== PIGB, GPI alpha-1,2-mannosyltransferase 3 in Homo sapiens ==

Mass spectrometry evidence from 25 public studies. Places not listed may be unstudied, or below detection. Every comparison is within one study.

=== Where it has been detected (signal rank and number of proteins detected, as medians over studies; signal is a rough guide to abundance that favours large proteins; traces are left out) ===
• articular chondrocytes | #3400 of 7200 (1 study)
• iPSC-derived macrophages | #4100 of 9100 (1 study)
• K029A cells | #4100 of 6600 (1 study)
• thoracic aorta | #4400 of 6800 (1 study)
• pancreas | #4400 of 6400 (1 study)
• proximal tubular epithelial cells | #4400 of 6400 (1 study)
• SK-MEL-2 cells | #5000 of 8000 (1 study)
• HT-1080 cells | #5500 of 8900 (1 study)
• cultured cancer cells | #5400 of 8300 (1 study)
• A549 cells (Homo sapiens with Influenza A virus) | #5700 of 8600 (1 study)

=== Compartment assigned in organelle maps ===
• mitochondrion (UniProt gives endoplasmic reticulum) | NCI-H1568 cells, SGBS adipocytes
• endoplasmic reticulum | THP-1 cells
• endoplasmic reticulum membrane | HEK293 cells

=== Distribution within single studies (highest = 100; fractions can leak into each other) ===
• LCC2 cells 100, MCF7 cells 87, HCC1569 cells 82, BT-549 cells 74, down to HCC1187 cells 43
• HCC1143 cells 100, MCF7 cells 80, BT-20 cells 73, CAL-51 cells 66, down to HCC1419 cells 36
• MHH-CALL-2 cells 100, CCRF-SB cells 65, LC4-1 cells 60, Kasumi-9 cells 57, down to MOLT-3 cells 20

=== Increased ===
• replicative senescent vs proliferative, in NP-40-insoluble fraction of human IMR90 lung fibroblasts: 1.8-fold (n=4)
• serum starvation (0.01% FBS, 1 day) vs complete medium, in proliferative early-passage human IMR90 lung fibroblasts: 1.7-fold (n=3)
• imatinib-resistant ImR vs parental K562, both drug-free, in human K562 chronic myeloid leukemia cells and their imatinib-resistant derivative ImR: 1.5-fold (n=4)
• hypoxia vs normoxia, both at pH 6.4, in human SW1222 colorectal cancer cells: 1.7-fold (n=3)

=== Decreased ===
• 50 µM mitragynine (24 h) vs DMSO vehicle, in human HT-29 colorectal adenocarcinoma cells: quantified only in vehicle control (n=5)
• iPSC 201B7 vs parental dermal fibroblasts, in human induced pluripotent stem cells 201B7 vs human dermal fibroblasts HDF1388 in culture: 3.5-fold (n=3)
• chronic BRAF-inhibitor resistant vs parental, both DMSO-treated, in human K029A melanoma cells: 2.5-fold (n=3)
• 10 µM TBBPA vs DMSO (8 days), in in vitro differentiated human SGBS adipocytes: 1.6-fold (n=4)
• 10 µM TCBPA vs DMSO (8 days), in in vitro differentiated human SGBS adipocytes: 1.9-fold (n=4)
• temozolomide for 10 days vs untreated, in human U251 glioblastoma cells under continuous temozolomide treatment: 2.2-fold (n=5)

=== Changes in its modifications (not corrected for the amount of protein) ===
• S39 phosphorylation (Q92521): 10% serum (10 min) vs untreated, in human HaCaT cells: 1.5-fold higher (n=4)
• S39 phosphorylation (Q92521): vvDD-IL2 vaccinia virus infection vs mock, in human PANC-1 pancreatic carcinoma cells: 1.4-fold lower (n=4)